## PF3D7_1319100 (Ubiquitin carboxyl-terminal hydrolase MINDY, putative) in Plasmodium falciparum [A0A5K1K970]

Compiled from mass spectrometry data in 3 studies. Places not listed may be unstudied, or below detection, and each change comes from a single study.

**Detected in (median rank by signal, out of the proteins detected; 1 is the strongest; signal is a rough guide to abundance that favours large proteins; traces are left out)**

- stage V gametocytes  no. 1600 of 2300 (1 study)
- gametocytes  no. 2300 of 4300 (1 study)
- cultured cells  no. 2500 of 4100 (1 study)
- asexual blood stage (Plasmodium falciparum with Homo sapiens)  no. 3600 of 5900 (1 study)